**Plekhm1 (Pleckstrin homology domain-containing family M member 1), Rattus norvegicus**

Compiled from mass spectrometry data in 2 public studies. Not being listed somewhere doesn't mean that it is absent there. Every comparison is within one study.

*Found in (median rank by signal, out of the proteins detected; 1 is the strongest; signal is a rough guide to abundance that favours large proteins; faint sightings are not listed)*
INS-1E cells: rank 6200 of 10000 (1 study)

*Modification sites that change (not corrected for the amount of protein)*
S430 phosphorylation (Q5PQS0): differentiated rat L6 myotubes | aripiprazole vs untreated | 1.7× lower (n=4)
S430 phosphorylation (Q5PQS0): differentiated rat L6 myotubes | hyperosmotic stress vs untreated | 8.2× higher (n=3)
S433 phosphorylation (Q5PQS0): differentiated rat L6 myotubes | aripiprazole vs untreated | 1.8× lower (n=4)
S433 phosphorylation (Q5PQS0): differentiated rat L6 myotubes | hyperosmotic stress vs untreated | 9.2× higher (n=3)
S488 phosphorylation (Q5PQS0): differentiated rat L6 myotubes | DNP vs untreated | 2× higher (n=4)
S488 phosphorylation (Q5PQS0): differentiated rat L6 myotubes | aripiprazole vs untreated | 1.8× higher (n=4)